== Postsynaptic-density versus cytoplasmic proximity labelling in layer 5 pyramidal tract neurons of mouse somatosensory cortex ==

Layer 5 pyramidal tract (PT) neurons were targeted in Sim1-Cre mice with Cre-dependent AAVs encoding the biotin ligase TurboID. In one group the ligase was fused to a postsynaptic-density targeting sequence; in the other it was left free in the cytoplasm. Biotinylated proteins from dissected somatosensory cortex were isolated on streptavidin. The contrast identifies proteins concentrated at excitatory postsynapses of these neurons.

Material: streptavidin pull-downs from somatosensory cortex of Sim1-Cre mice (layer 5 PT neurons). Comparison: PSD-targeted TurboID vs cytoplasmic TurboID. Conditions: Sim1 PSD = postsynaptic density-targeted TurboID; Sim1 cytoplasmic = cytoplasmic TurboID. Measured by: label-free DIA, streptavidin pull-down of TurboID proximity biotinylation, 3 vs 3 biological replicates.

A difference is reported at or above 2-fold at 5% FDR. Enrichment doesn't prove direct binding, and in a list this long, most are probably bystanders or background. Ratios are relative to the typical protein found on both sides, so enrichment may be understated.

Of 3034 proteins tested, 119 were enriched.

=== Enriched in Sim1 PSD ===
gene,fold
Dlg4,41-fold
Syngap1,17-fold
Lrrc4b,16-fold
Baiap2,13-fold
Ildr2,13-fold
Anks1b,12-fold
Lrrtm4,11-fold
Erbb4,11-fold
Grid2,11-fold
Adgra1,10-fold
Dlg3,10-fold
Cacng8,9.6-fold
Dlgap2,8.6-fold
Dlgap3,8.6-fold
Cdkl5,8.3-fold
Grin2b,8.3-fold
Dlg2,8.3-fold
Dlgap4,8.2-fold
Grin2a,7.9-fold
Lrrc4c,7.4-fold
Iqsec2,7.2-fold
Shisa7,7.1-fold
Adgrb2,7-fold
Adgrb1,6.8-fold
Slitrk5,6.4-fold
Cnksr2,6.2-fold
Ppp1r16b,6-fold
Shank1,5.9-fold
Sh3kbp1,5.9-fold
Frmpd3,5.6-fold
Gucy1a2,5.4-fold
Nlgn2,5.4-fold
Dlgap1,5.4-fold
Dab2ip,5.1-fold
Elfn2,5.1-fold
Cyth2,4.9-fold
Dlg1,4.9-fold
Shisa9,4.7-fold
Lzts1,4.7-fold
Adgrb3,4.4-fold
Lrrc7,4.4-fold
Tmem132b,4.3-fold
Stox2,4.1-fold
Iqsec1,4-fold
Nck2,3.9-fold
Shank3,3.9-fold
Cacng3,3.8-fold
Sorcs1,3.8-fold
Begain,3.8-fold
Gria1,3.7-fold
Lsm11,3.7-fold
Arhgap39,3.6-fold
Fnbp1l,3.6-fold
Adam22,3.5-fold
Lzts3,3.5-fold
Kcnj4,3.4-fold
Cit,3.4-fold
Nrip3,3.4-fold
Col4a2,3.3-fold
Frs3,3.2-fold
Nyap1,3.2-fold
Cacng2,3.1-fold
Plppr4,3-fold
Zdhhc8,3-fold
Kalrn,3-fold
Csnk1e,3-fold
Gria2,2.9-fold
Dnajb5,2.9-fold
Cpeb2,2.8-fold
Dock3,2.8-fold
Ajm1,2.7-fold
Dhx35,2.7-fold
Prickle1,2.7-fold
Grid1,2.7-fold
Elfn1,2.7-fold
Tanc1,2.6-fold
Ablim1,2.6-fold
Kcnab3,2.6-fold
Kcna2,2.6-fold
Magi3,2.6-fold
Nebl,2.5-fold
Dzank1,2.5-fold
Frmpd4,2.5-fold
Phactr1,2.5-fold
Tanc2,2.4-fold
Pkp4,2.4-fold
Il1rapl1,2.4-fold
Cdk17,2.3-fold
Cc2d1a,2.3-fold
Magi2,2.3-fold
Sipa1l3,2.3-fold
Lrrtm1,2.3-fold
Enah,2.2-fold
Kcna1,2.2-fold
Cyld,2.2-fold
Cpeb4,2.2-fold
Epb41l4b,2.2-fold
Adss2,2.2-fold
Mink1,2.2-fold
Prickle2,2.1-fold
Cyth1,2.1-fold
Grik3,2.1-fold
Ddn,2.1-fold
Spata2,2.1-fold
Pdzrn3,2.1-fold
Slc12a9,2.1-fold
Gse1,2.1-fold
Tnik,2-fold
Ralb,2-fold

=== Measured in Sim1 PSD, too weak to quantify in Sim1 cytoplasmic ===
gene,replicates detected
Shisa6,3/3
Lrrtm2,3/3
Lrrc4,3/3
Arc,3/3
Cyth3,3/3
Dok6,3/3
Rps6ka3,3/3
Ajap1,3/3
Dtx3,3/3
Fam110b,3/3

Alongside the PSD-95/SAPAP scaffold and NMDA receptor subunits, leucine-rich-repeat adhesion proteins are prominent, including Lrrc4b, Lrrc4c, Lrrc4, Lrrtm2, Lrrtm4 and Slitrk5. Also enriched are adhesion GPCRs of the Adgrb family, the receptor kinase Erbb4 and the glutamate receptor delta subunit Grid2.